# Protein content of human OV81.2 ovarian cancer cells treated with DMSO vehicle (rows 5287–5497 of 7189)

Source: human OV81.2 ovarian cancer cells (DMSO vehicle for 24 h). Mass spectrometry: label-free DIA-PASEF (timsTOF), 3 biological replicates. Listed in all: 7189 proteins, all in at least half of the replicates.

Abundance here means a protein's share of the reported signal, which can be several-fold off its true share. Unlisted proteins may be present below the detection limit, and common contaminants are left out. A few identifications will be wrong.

{"rank": 5287, "gene": "MOCOS", "description": "Molybdenum cofactor sulfurase", "share (ppm)": 17, "found in": "3/3"}
{"rank": 5288, "gene": "GNG5", "description": "Guanine nucleotide-binding protein G(I)/G(S)/G(O) subunit gamma-5", "share (ppm)": 17, "found in": "3/3"}
{"rank": 5289, "gene": "ZFYVE26", "description": "Zinc finger FYVE domain-containing protein 26", "share (ppm)": 17, "found in": "3/3"}
{"rank": 5290, "gene": "PEX13", "description": "Peroxisomal membrane protein PEX13", "share (ppm)": 17, "found in": "3/3"}
{"rank": 5291, "gene": "SCD5", "description": "Stearoyl-CoA desaturase 5", "share (ppm)": 17, "found in": "3/3"}
{"rank": 5292, "gene": "TGFBR1", "description": "TGF-beta receptor type-1", "share (ppm)": 17, "found in": "3/3"}
{"rank": 5293, "gene": "TGFBRAP1", "description": "Transforming growth factor-beta receptor-associated protein 1", "share (ppm)": 17, "found in": "3/3"}
{"rank": 5294, "gene": "MINK1", "description": "Misshapen-like kinase 1", "share (ppm)": 17, "found in": "3/3"}
{"rank": 5295, "gene": "RALGPS2", "description": "Ras-specific guanine nucleotide-releasing factor RalGPS2", "share (ppm)": 17, "found in": "3/3"}
{"rank": 5296, "gene": "KIAA1671", "description": "Uncharacterized protein KIAA1671", "share (ppm)": 17, "found in": "3/3"}
{"rank": 5297, "gene": "TPRN", "description": "Taperin", "share (ppm)": 17, "found in": "3/3"}
{"rank": 5298, "gene": "KANK2", "description": "KN motif and ankyrin repeat domain-containing protein 2", "share (ppm)": 17, "found in": "3/3"}
{"rank": 5299, "gene": "SLC35F2", "description": "Solute carrier family 35 member F2", "share (ppm)": 17, "found in": "3/3"}
{"rank": 5300, "gene": "GFER", "description": "FAD-linked sulfhydryl oxidase ALR", "share (ppm)": 17, "found in": "3/3"}
{"rank": 5301, "gene": "KIAA0319L", "description": "Dyslexia-associated protein KIAA0319-like protein", "share (ppm)": 17, "found in": "3/3"}
{"rank": 5302, "gene": "TTC39C", "description": "Tetratricopeptide repeat protein 39C", "share (ppm)": 17, "found in": "3/3"}
{"rank": 5303, "gene": "NEBL", "description": "Nebulette", "share (ppm)": 17, "found in": "3/3"}
{"rank": 5304, "gene": "SIRT5", "description": "NAD-dependent protein deacylase sirtuin-5, mitochondrial", "share (ppm)": 17, "found in": "3/3"}
{"rank": 5305, "gene": "CENPU", "description": "Centromere protein U", "share (ppm)": 17, "found in": "3/3"}
{"rank": 5306, "gene": "PCBD2", "description": "Pterin-4-alpha-carbinolamine dehydratase 2", "share (ppm)": 17, "found in": "3/3"}
{"rank": 5307, "gene": "NCOA2", "description": "Nuclear receptor coactivator 2", "share (ppm)": 17, "found in": "3/3"}
{"rank": 5308, "gene": "POLR3F", "description": "DNA-directed RNA polymerase III subunit RPC6", "share (ppm)": 17, "found in": "3/3"}
{"rank": 5309, "gene": "EIF4ENIF1", "description": "Eukaryotic translation initiation factor 4E transporter", "share (ppm)": 17, "found in": "3/3"}
{"rank": 5310, "gene": "BNIP2", "description": "BCL2/adenovirus E1B 19 kDa protein-interacting protein 2", "share (ppm)": 17, "found in": "3/3"}
{"rank": 5311, "gene": "PDSS2", "description": "All trans-polyprenyl-diphosphate synthase PDSS2", "share (ppm)": 17, "found in": "3/3"}
{"rank": 5312, "gene": "CNOT2", "description": "CCR4-NOT transcription complex subunit 2", "share (ppm)": 17, "found in": "3/3"}
{"rank": 5313, "gene": "OBSL1", "description": "Obscurin-like protein 1", "share (ppm)": 17, "found in": "3/3"}
{"rank": 5314, "gene": "ZNF592", "description": "Zinc finger protein 592", "share (ppm)": 17, "found in": "3/3"}
{"rank": 5315, "gene": "STIM2", "description": "Stromal interaction molecule 2", "share (ppm)": 17, "found in": "3/3"}
{"rank": 5316, "gene": "ESRRA", "description": "Steroid hormone receptor ERR1", "share (ppm)": 17, "found in": "3/3"}
{"rank": 5317, "gene": "FMC1", "description": "Protein FMC1 homolog", "share (ppm)": 17, "found in": "3/3"}
{"rank": 5318, "gene": "DCAKD", "description": "Dephospho-CoA kinase domain-containing protein", "share (ppm)": 17, "found in": "3/3"}
{"rank": 5319, "gene": "AP5B1", "description": "AP-5 complex subunit beta-1", "share (ppm)": 17, "found in": "3/3"}
{"rank": 5320, "gene": "SIRT3", "description": "NAD-dependent protein deacetylase sirtuin-3, mitochondrial", "share (ppm)": 17, "found in": "3/3"}
{"rank": 5321, "gene": "ZNF512B", "description": "Zinc finger protein 512B", "share (ppm)": 17, "found in": "3/3"}
{"rank": 5322, "gene": "EEF1AKMT4", "description": "EEF1A lysine methyltransferase 4", "share (ppm)": 17, "found in": "3/3"}
{"rank": 5323, "gene": "BCAR1", "description": "Breast cancer anti-estrogen resistance protein 1", "share (ppm)": 17, "found in": "3/3"}
{"rank": 5324, "gene": "SEC61B", "description": "Protein transport protein Sec61 subunit beta", "share (ppm)": 17, "found in": "3/3"}
{"rank": 5325, "gene": "PDK3", "description": "[Pyruvate dehydrogenase (acetyl-transferring)] kinase isozyme 3, mitochondrial", "share (ppm)": 17, "found in": "3/3"}
{"rank": 5326, "gene": "GCAT", "description": "2-amino-3-ketobutyrate coenzyme A ligase, mitochondrial", "share (ppm)": 17, "found in": "3/3"}
{"rank": 5327, "gene": "ACAD11", "description": "Acyl-CoA dehydrogenase family member 11", "share (ppm)": 17, "found in": "3/3"}
{"rank": 5328, "gene": "PLXNA1", "description": "Plexin-A1", "share (ppm)": 17, "found in": "3/3"}
{"rank": 5329, "gene": "CHD9", "description": "Chromodomain-helicase-DNA-binding protein 9", "share (ppm)": 17, "found in": "3/3"}
{"rank": 5330, "gene": "CENPO", "description": "Centromere protein O", "share (ppm)": 17, "found in": "3/3"}
{"rank": 5331, "gene": "PKP4", "description": "Plakophilin-4", "share (ppm)": 17, "found in": "3/3"}
{"rank": 5332, "gene": "RPS19BP1", "description": "Active regulator of SIRT1", "share (ppm)": 17, "found in": "3/3"}
{"rank": 5333, "gene": "STXBP5", "description": "Syntaxin-binding protein 5", "share (ppm)": 17, "found in": "3/3"}
{"rank": 5334, "gene": "NFIA", "description": "Nuclear factor 1 A-type", "share (ppm)": 17, "found in": "3/3"}
{"rank": 5335, "gene": "ABTB1", "description": "Ankyrin repeat and BTB/POZ domain-containing protein 1", "share (ppm)": 17, "found in": "3/3"}
{"rank": 5336, "gene": "ADD3", "description": "Gamma-adducin", "share (ppm)": 17, "found in": "3/3"}
{"rank": 5337, "gene": "MROH1", "description": "Maestro heat-like repeat-containing protein family member 1", "share (ppm)": 17, "found in": "3/3"}
{"rank": 5338, "gene": "BCAM", "description": "Basal cell adhesion molecule", "share (ppm)": 17, "found in": "3/3"}
{"rank": 5339, "gene": "HINT3", "description": "Adenosine 5'-monophosphoramidase HINT3", "share (ppm)": 17, "found in": "3/3"}
{"rank": 5340, "gene": "SLC25A25", "description": "Mitochondrial adenyl nucleotide antiporter SLC25A25", "share (ppm)": 16, "found in": "3/3"}
{"rank": 5341, "gene": "PXMP2", "description": "Peroxisomal membrane protein 2", "share (ppm)": 16, "found in": "3/3"}
{"rank": 5342, "gene": "RANGRF", "description": "Ran guanine nucleotide release factor", "share (ppm)": 16, "found in": "3/3"}
{"rank": 5343, "gene": "BOD1", "description": "Biorientation of chromosomes in cell division protein 1", "share (ppm)": 16, "found in": "3/3"}
{"rank": 5344, "gene": "B4GAT1", "description": "Beta-1,4-glucuronyltransferase 1", "share (ppm)": 16, "found in": "3/3"}
{"rank": 5345, "gene": "ESPL1", "description": "Separin", "share (ppm)": 16, "found in": "3/3"}
{"rank": 5346, "gene": "UPRT", "description": "Uracil phosphoribosyltransferase homolog", "share (ppm)": 16, "found in": "3/3"}
{"rank": 5347, "gene": "AP1G2", "description": "AP-1 complex subunit gamma-like 2", "share (ppm)": 16, "found in": "3/3"}
{"rank": 5348, "gene": "WDR13", "description": "WD repeat-containing protein 13", "share (ppm)": 16, "found in": "3/3"}
{"rank": 5349, "gene": "CCDC117", "description": "Coiled-coil domain-containing protein 117", "share (ppm)": 16, "found in": "3/3"}
{"rank": 5350, "gene": "CD109", "description": "CD109 antigen", "share (ppm)": 16, "found in": "2/3"}
{"rank": 5351, "gene": "ADGRL2", "description": "Adhesion G protein-coupled receptor L2", "share (ppm)": 16, "found in": "3/3"}
{"rank": 5352, "gene": "MTCL2", "description": "Microtubule cross-linking factor 2", "share (ppm)": 16, "found in": "3/3"}
{"rank": 5353, "gene": "NAA40", "description": "N-alpha-acetyltransferase 40", "share (ppm)": 16, "found in": "3/3"}
{"rank": 5354, "gene": "NDUFB8", "description": "NADH dehydrogenase [ubiquinone] 1 beta subcomplex subunit 8, mitochondrial", "share (ppm)": 16, "found in": "3/3"}
{"rank": 5355, "gene": "NUDT15", "description": "Nucleotide triphosphate diphosphatase NUDT15", "share (ppm)": 16, "found in": "3/3"}
{"rank": 5356, "gene": "GTF2A2", "description": "Transcription initiation factor IIA subunit 2", "share (ppm)": 16, "found in": "3/3"}
{"rank": 5357, "gene": "REPIN1", "description": "DNA-binding protein REPIN1", "share (ppm)": 16, "found in": "3/3"}
{"rank": 5358, "gene": "CDH2", "description": "Cadherin-2", "share (ppm)": 16, "found in": "2/3"}
{"rank": 5359, "gene": "SNAPIN", "description": "SNARE-associated protein Snapin", "share (ppm)": 16, "found in": "3/3"}
{"rank": 5360, "gene": "FOXRED1", "description": "FAD-dependent oxidoreductase domain-containing protein 1", "share (ppm)": 16, "found in": "3/3"}
{"rank": 5361, "gene": "CHML", "description": "Rab proteins geranylgeranyltransferase component A 2", "share (ppm)": 16, "found in": "3/3"}
{"rank": 5362, "gene": "CACUL1", "description": "CDK2-associated and cullin domain-containing protein 1", "share (ppm)": 16, "found in": "3/3"}
{"rank": 5363, "gene": "WWC3", "description": "Protein WWC3", "share (ppm)": 16, "found in": "3/3"}
{"rank": 5364, "gene": "CHTOP", "description": "Chromatin target of PRMT1 protein", "share (ppm)": 16, "found in": "3/3"}
{"rank": 5365, "gene": "GSTT1", "description": "Glutathione S-transferase theta-1", "share (ppm)": 16, "found in": "3/3"}
{"rank": 5366, "gene": "SIN3B", "description": "Paired amphipathic helix protein Sin3b", "share (ppm)": 16, "found in": "3/3"}
{"rank": 5367, "gene": "CDYL", "description": "Chromodomain Y-like protein", "share (ppm)": 16, "found in": "3/3"}
{"rank": 5368, "gene": "HLCS", "description": "Biotin--protein ligase", "share (ppm)": 16, "found in": "3/3"}
{"rank": 5369, "gene": "SMARCA2", "description": "SWI/SNF-related matrix-associated actin-dependent regulator of chromatin subfamily A member 2", "share (ppm)": 16, "found in": "3/3"}
{"rank": 5370, "gene": "OPTN", "description": "Optineurin", "share (ppm)": 16, "found in": "3/3"}
{"rank": 5371, "gene": "PRXL2C", "description": "Peroxiredoxin-like 2C", "share (ppm)": 16, "found in": "3/3"}
{"rank": 5372, "gene": "PLCH1", "description": "1-phosphatidylinositol 4,5-bisphosphate phosphodiesterase eta-1", "share (ppm)": 16, "found in": "3/3"}
{"rank": 5373, "gene": "TTC19", "description": "Tetratricopeptide repeat protein 19, mitochondrial", "share (ppm)": 16, "found in": "3/3"}
{"rank": 5374, "gene": "MADD", "description": "MAP kinase-activating death domain protein", "share (ppm)": 16, "found in": "3/3"}
{"rank": 5375, "gene": "MIOS", "description": "GATOR2 complex protein MIOS", "share (ppm)": 16, "found in": "3/3"}
{"rank": 5376, "gene": "SIRT7", "description": "NAD-dependent protein deacetylase sirtuin-7", "share (ppm)": 16, "found in": "3/3"}
{"rank": 5377, "gene": "GPALPP1", "description": "GPALPP motifs-containing protein 1", "share (ppm)": 16, "found in": "3/3"}
{"rank": 5378, "gene": "RC3H1", "description": "Roquin-1", "share (ppm)": 16, "found in": "3/3"}
{"rank": 5379, "gene": "SARAF", "description": "Store-operated calcium entry-associated regulatory factor", "share (ppm)": 16, "found in": "3/3"}
{"rank": 5380, "gene": "ORMDL2", "description": "ORM1-like protein 2", "share (ppm)": 16, "found in": "3/3"}
{"rank": 5381, "gene": "TAF1C", "description": "TATA box-binding protein-associated factor RNA polymerase I subunit C", "share (ppm)": 16, "found in": "3/3"}
{"rank": 5382, "gene": "ZNF451", "description": "E3 SUMO-protein ligase ZNF451", "share (ppm)": 16, "found in": "3/3"}
{"rank": 5383, "gene": "GDE1", "description": "Glycerophosphodiester phosphodiesterase 1", "share (ppm)": 16, "found in": "3/3"}
{"rank": 5384, "gene": "KNOP1", "description": "Lysine-rich nucleolar protein 1", "share (ppm)": 16, "found in": "3/3"}
{"rank": 5385, "gene": "MTG1", "description": "Mitochondrial ribosome-associated GTPase 1", "share (ppm)": 16, "found in": "3/3"}
{"rank": 5386, "gene": "AHCYL2", "description": "Adenosylhomocysteinase 3", "share (ppm)": 16, "found in": "3/3"}
{"rank": 5387, "gene": "KCTD1", "description": "BTB/POZ domain-containing protein KCTD1", "share (ppm)": 16, "found in": "3/3"}
{"rank": 5388, "gene": "NISCH", "description": "Nischarin", "share (ppm)": 16, "found in": "3/3"}
{"rank": 5389, "gene": "RABAC1", "description": "Prenylated Rab acceptor protein 1", "share (ppm)": 16, "found in": "3/3"}
{"rank": 5390, "gene": "CEP250", "description": "Centrosome-associated protein CEP250", "share (ppm)": 16, "found in": "3/3"}
{"rank": 5391, "gene": "NDOR1", "description": "NADPH-dependent diflavin oxidoreductase 1", "share (ppm)": 16, "found in": "3/3"}
{"rank": 5392, "gene": "ZBTB8OS", "description": "Protein archease", "share (ppm)": 16, "found in": "3/3"}
{"rank": 5393, "gene": "CEP72", "description": "Centrosomal protein of 72 kDa", "share (ppm)": 16, "found in": "3/3"}
{"rank": 5394, "gene": "CTBS", "description": "Di-N-acetylchitobiase", "share (ppm)": 16, "found in": "3/3"}
{"rank": 5395, "gene": "PTPMT1", "description": "Phosphatidylglycerophosphatase and protein-tyrosine phosphatase 1", "share (ppm)": 16, "found in": "3/3"}
{"rank": 5396, "gene": "IL27RA", "description": "Interleukin-27 receptor subunit alpha", "share (ppm)": 16, "found in": "3/3"}
{"rank": 5397, "gene": "IMPACT", "description": "Protein IMPACT", "share (ppm)": 16, "found in": "3/3"}
{"rank": 5398, "gene": "RNF31", "description": "E3 ubiquitin-protein ligase RNF31", "share (ppm)": 16, "found in": "3/3"}
{"rank": 5399, "gene": "UNC119", "description": "Protein unc-119 homolog A", "share (ppm)": 16, "found in": "3/3"}
{"rank": 5400, "gene": "TTC33", "description": "Tetratricopeptide repeat protein 33", "share (ppm)": 16, "found in": "3/3"}
{"rank": 5401, "gene": "MYSM1", "description": "Deubiquitinase MYSM1", "share (ppm)": 16, "found in": "3/3"}
{"rank": 5402, "gene": "ANXA3", "description": "Annexin A3", "share (ppm)": 16, "found in": "3/3"}
{"rank": 5403, "gene": "AFF1", "description": "AF4/FMR2 family member 1", "share (ppm)": 16, "found in": "2/3"}
{"rank": 5404, "gene": "ZNF516", "description": "Zinc finger protein 516", "share (ppm)": 16, "found in": "3/3"}
{"rank": 5405, "gene": "UXS1", "description": "UDP-glucuronic acid decarboxylase 1", "share (ppm)": 16, "found in": "3/3"}
{"rank": 5406, "gene": "MYCBP2", "description": "E3 ubiquitin-protein ligase MYCBP2", "share (ppm)": 16, "found in": "3/3"}
{"rank": 5407, "gene": "MIGA1", "description": "Mitoguardin 1", "share (ppm)": 16, "found in": "3/3"}
{"rank": 5408, "gene": "AEBP2", "description": "Zinc finger protein AEBP2", "share (ppm)": 16, "found in": "3/3"}
{"rank": 5409, "gene": "LACTB", "description": "Serine beta-lactamase-like protein LACTB, mitochondrial", "share (ppm)": 16, "found in": "3/3"}
{"rank": 5410, "gene": "MINDY1", "description": "Ubiquitin carboxyl-terminal hydrolase MINDY-1", "share (ppm)": 16, "found in": "3/3"}
{"rank": 5411, "gene": "HEATR5A", "description": "HEAT repeat-containing protein 5A", "share (ppm)": 16, "found in": "3/3"}
{"rank": 5412, "gene": "ACSF2", "description": "Medium-chain acyl-CoA ligase ACSF2, mitochondrial", "share (ppm)": 16, "found in": "3/3"}
{"rank": 5413, "gene": "SIPA1L2", "description": "Signal-induced proliferation-associated 1-like protein 2", "share (ppm)": 16, "found in": "3/3"}
{"rank": 5414, "gene": "C2CD5", "description": "C2 domain-containing protein 5", "share (ppm)": 16, "found in": "3/3"}
{"rank": 5415, "gene": "TAF5", "description": "Transcription initiation factor TFIID subunit 5", "share (ppm)": 16, "found in": "3/3"}
{"rank": 5416, "gene": "C1GALT1C1", "description": "C1GALT1-specific chaperone 1", "share (ppm)": 16, "found in": "3/3"}
{"rank": 5417, "gene": "STK25", "description": "Serine/threonine-protein kinase 25", "share (ppm)": 16, "found in": "3/3"}
{"rank": 5418, "gene": "RAI1", "description": "Retinoic acid-induced protein 1", "share (ppm)": 16, "found in": "3/3"}
{"rank": 5419, "gene": "SERINC1", "description": "Serine incorporator 1", "share (ppm)": 16, "found in": "3/3"}
{"rank": 5420, "gene": "PTP4A1", "description": "Protein tyrosine phosphatase type IVA 1", "share (ppm)": 16, "found in": "3/3"}
{"rank": 5421, "gene": "RABL2A/RABL2B", "description": "Rab-like protein 2A", "share (ppm)": 16, "found in": "3/3"}
{"rank": 5422, "gene": "TSR3", "description": "18S rRNA aminocarboxypropyltransferase", "share (ppm)": 16, "found in": "3/3"}
{"rank": 5423, "gene": "FERMT1", "description": "Fermitin family homolog 1", "share (ppm)": 16, "found in": "3/3"}
{"rank": 5424, "gene": "SMYD2", "description": "N-lysine methyltransferase SMYD2", "share (ppm)": 16, "found in": "3/3"}
{"rank": 5425, "gene": "ANKRD40", "description": "Ankyrin repeat domain-containing protein 40", "share (ppm)": 16, "found in": "3/3"}
{"rank": 5426, "gene": "SLIT2", "description": "Slit homolog 2 protein", "share (ppm)": 16, "found in": "3/3"}
{"rank": 5427, "gene": "RIDA", "description": "2-iminobutanoate/2-iminopropanoate deaminase", "share (ppm)": 16, "found in": "3/3"}
{"rank": 5428, "gene": "NOTCH2", "description": "Neurogenic locus notch homolog protein 2", "share (ppm)": 16, "found in": "3/3"}
{"rank": 5429, "gene": "PRKAR2B", "description": "cAMP-dependent protein kinase type II-beta regulatory subunit", "share (ppm)": 16, "found in": "3/3"}
{"rank": 5430, "gene": "GALNT6", "description": "Polypeptide N-acetylgalactosaminyltransferase 6", "share (ppm)": 16, "found in": "2/3"}
{"rank": 5431, "gene": "DTNA", "description": "Dystrobrevin alpha", "share (ppm)": 16, "found in": "3/3"}
{"rank": 5432, "gene": "LONP2", "description": "Lon protease homolog 2, peroxisomal", "share (ppm)": 16, "found in": "3/3"}
{"rank": 5433, "gene": "TYK2", "description": "Non-receptor tyrosine-protein kinase TYK2", "share (ppm)": 16, "found in": "3/3"}
{"rank": 5434, "gene": "NRDE2", "description": "Nuclear exosome regulator NRDE2", "share (ppm)": 16, "found in": "3/3"}
{"rank": 5435, "gene": "SRSF12", "description": "Serine/arginine-rich splicing factor 12", "share (ppm)": 16, "found in": "3/3"}
{"rank": 5436, "gene": "AP4E1", "description": "AP-4 complex subunit epsilon-1", "share (ppm)": 16, "found in": "3/3"}
{"rank": 5437, "gene": "PDCD2L", "description": "Programmed cell death protein 2-like", "share (ppm)": 16, "found in": "3/3"}
{"rank": 5438, "gene": "LIAS", "description": "Lipoyl synthase, mitochondrial", "share (ppm)": 16, "found in": "3/3"}
{"rank": 5439, "gene": "CRTC3", "description": "CREB-regulated transcription coactivator 3", "share (ppm)": 16, "found in": "3/3"}
{"rank": 5440, "gene": "ZNF593", "description": "Zinc finger protein 593", "share (ppm)": 16, "found in": "3/3"}
{"rank": 5441, "gene": "NFATC2IP", "description": "NFATC2-interacting protein", "share (ppm)": 16, "found in": "3/3"}
{"rank": 5442, "gene": "PPP3R1", "description": "Calcineurin subunit B type 1", "share (ppm)": 16, "found in": "3/3"}
{"rank": 5443, "gene": "GIT2", "description": "ARF GTPase-activating protein GIT2", "share (ppm)": 16, "found in": "3/3"}
{"rank": 5444, "gene": "MMACHC", "description": "Cyanocobalamin reductase / alkylcobalamin dealkylase", "share (ppm)": 16, "found in": "3/3"}
{"rank": 5445, "gene": "WIPF2", "description": "WAS/WASL-interacting protein family member 2", "share (ppm)": 16, "found in": "3/3"}
{"rank": 5446, "gene": "CLSTN1", "description": "Calsyntenin-1", "share (ppm)": 16, "found in": "3/3"}
{"rank": 5447, "gene": "ARL6", "description": "ADP-ribosylation factor-like protein 6", "share (ppm)": 16, "found in": "3/3"}
{"rank": 5448, "gene": "INPP5B", "description": "Type II inositol 1,4,5-trisphosphate 5-phosphatase", "share (ppm)": 16, "found in": "3/3"}
{"rank": 5449, "gene": "GNAQ", "description": "Guanine nucleotide-binding protein G(q) subunit alpha", "share (ppm)": 16, "found in": "3/3"}
{"rank": 5450, "gene": "ERI3", "description": "ERI1 exoribonuclease 3", "share (ppm)": 16, "found in": "3/3"}
{"rank": 5451, "gene": "PTPRF", "description": "Receptor-type tyrosine-protein phosphatase F", "share (ppm)": 16, "found in": "3/3"}
{"rank": 5452, "gene": "WDR62", "description": "WD repeat-containing protein 62", "share (ppm)": 16, "found in": "3/3"}
{"rank": 5453, "gene": "SLC38A2", "description": "Sodium-coupled neutral amino acid symporter 2", "share (ppm)": 16, "found in": "3/3"}
{"rank": 5454, "gene": "ZNF121", "description": "Zinc finger protein 121", "share (ppm)": 15, "found in": "3/3"}
{"rank": 5455, "gene": "CAMK1D", "description": "Calcium/calmodulin-dependent protein kinase type 1D", "share (ppm)": 15, "found in": "3/3"}
{"rank": 5456, "gene": "FLVCR1", "description": "Choline/ethanolamine transporter FLVCR1", "share (ppm)": 15, "found in": "3/3"}
{"rank": 5457, "gene": "HSCB", "description": "Iron-sulfur cluster co-chaperone protein HscB", "share (ppm)": 15, "found in": "3/3"}
{"rank": 5458, "gene": "TMEM65", "description": "Transmembrane protein 65", "share (ppm)": 15, "found in": "3/3"}
{"rank": 5459, "gene": "SLC25A39", "description": "Mitochondrial glutathione transporter SLC25A39", "share (ppm)": 15, "found in": "3/3"}
{"rank": 5460, "gene": "DAPK3", "description": "Death-associated protein kinase 3", "share (ppm)": 15, "found in": "3/3"}
{"rank": 5461, "gene": "GAMT", "description": "Guanidinoacetate N-methyltransferase", "share (ppm)": 15, "found in": "3/3"}
{"rank": 5462, "gene": "ACSS1", "description": "Acetyl-coenzyme A synthetase 2-like, mitochondrial", "share (ppm)": 15, "found in": "3/3"}
{"rank": 5463, "gene": "SHKBP1", "description": "SH3KBP1-binding protein 1", "share (ppm)": 15, "found in": "3/3"}
{"rank": 5464, "gene": "HOOK2", "description": "Protein Hook homolog 2", "share (ppm)": 15, "found in": "3/3"}
{"rank": 5465, "gene": "CLK4", "description": "Dual specificity protein kinase CLK4", "share (ppm)": 15, "found in": "3/3"}
{"rank": 5466, "gene": "RAP2C", "description": "Ras-related protein Rap-2c", "share (ppm)": 15, "found in": "3/3"}
{"rank": 5467, "gene": "PPP6R2", "description": "Serine/threonine-protein phosphatase 6 regulatory subunit 2", "share (ppm)": 15, "found in": "3/3"}
{"rank": 5468, "gene": "FSAF1", "description": "40S small subunit processome assembly factor 1", "share (ppm)": 15, "found in": "3/3"}
{"rank": 5469, "gene": "MAEA", "description": "E3 ubiquitin-protein transferase MAEA", "share (ppm)": 15, "found in": "3/3"}
{"rank": 5470, "gene": "WDR89", "description": "WD repeat-containing protein 89", "share (ppm)": 15, "found in": "3/3"}
{"rank": 5471, "gene": "TCF3", "description": "Transcription factor E2-alpha", "share (ppm)": 15, "found in": "3/3"}
{"rank": 5472, "gene": "TPBG", "description": "Trophoblast glycoprotein", "share (ppm)": 15, "found in": "3/3"}
{"rank": 5473, "gene": "B3GALT6", "description": "Beta-1,3-galactosyltransferase 6", "share (ppm)": 15, "found in": "3/3"}
{"rank": 5474, "gene": "PRNP", "description": "Major prion protein", "share (ppm)": 15, "found in": "3/3"}
{"rank": 5475, "gene": "CDC7", "description": "Cell division cycle 7-related protein kinase", "share (ppm)": 15, "found in": "3/3"}
{"rank": 5476, "gene": "MPP1", "description": "55 kDa erythrocyte membrane protein", "share (ppm)": 15, "found in": "3/3"}
{"rank": 5477, "gene": "TOM1L1", "description": "TOM1-like protein 1", "share (ppm)": 15, "found in": "3/3"}
{"rank": 5478, "gene": "TOP3B", "description": "DNA topoisomerase 3-beta-1", "share (ppm)": 15, "found in": "3/3"}
{"rank": 5479, "gene": "NCSTN", "description": "Nicastrin", "share (ppm)": 15, "found in": "3/3"}
{"rank": 5480, "gene": "AGFG2", "description": "Arf-GAP domain and FG repeat-containing protein 2", "share (ppm)": 15, "found in": "3/3"}
{"rank": 5481, "gene": "MYL6B", "description": "Myosin light chain 6B", "share (ppm)": 15, "found in": "3/3"}
{"rank": 5482, "gene": "RILPL1", "description": "RILP-like protein 1", "share (ppm)": 15, "found in": "3/3"}
{"rank": 5483, "gene": "MCEE", "description": "Methylmalonyl-CoA epimerase, mitochondrial", "share (ppm)": 15, "found in": "3/3"}
{"rank": 5484, "gene": "TBC1D9", "description": "TBC1 domain family member 9", "share (ppm)": 15, "found in": "3/3"}
{"rank": 5485, "gene": "MOB3A", "description": "MOB kinase activator 3A", "share (ppm)": 15, "found in": "3/3"}
{"rank": 5486, "gene": "COMMD9", "description": "COMM domain-containing protein 9", "share (ppm)": 15, "found in": "3/3"}
{"rank": 5487, "gene": "STK38L", "description": "Serine/threonine-protein kinase 38-like", "share (ppm)": 15, "found in": "3/3"}
{"rank": 5488, "gene": "FARP2", "description": "FERM, ARHGEF and pleckstrin domain-containing protein 2", "share (ppm)": 15, "found in": "3/3"}
{"rank": 5489, "gene": "POLR2K", "description": "DNA-directed RNA polymerases I, II, and III subunit RPABC4", "share (ppm)": 15, "found in": "3/3"}
{"rank": 5490, "gene": "ALKBH7", "description": "Alpha-ketoglutarate-dependent dioxygenase alkB homolog 7, mitochondrial", "share (ppm)": 15, "found in": "3/3"}
{"rank": 5491, "gene": "POLR3G", "description": "DNA-directed RNA polymerase III subunit RPC7", "share (ppm)": 15, "found in": "3/3"}
{"rank": 5492, "gene": "MAP4K5", "description": "Mitogen-activated protein kinase kinase kinase kinase 5", "share (ppm)": 15, "found in": "3/3"}
{"rank": 5493, "gene": "CYP20A1", "description": "Cytochrome P450 20A1", "share (ppm)": 15, "found in": "3/3"}
{"rank": 5494, "gene": "ITGA6", "description": "Integrin alpha-6", "share (ppm)": 15, "found in": "3/3"}
{"rank": 5495, "gene": "PECR", "description": "Peroxisomal trans-2-enoyl-CoA reductase", "share (ppm)": 15, "found in": "3/3"}
{"rank": 5496, "gene": "DES", "description": "Desmin", "share (ppm)": 15, "found in": "3/3"}
{"rank": 5497, "gene": "RAF1", "description": "RAF proto-oncogene serine/threonine-protein kinase", "share (ppm)": 15, "found in": "3/3"}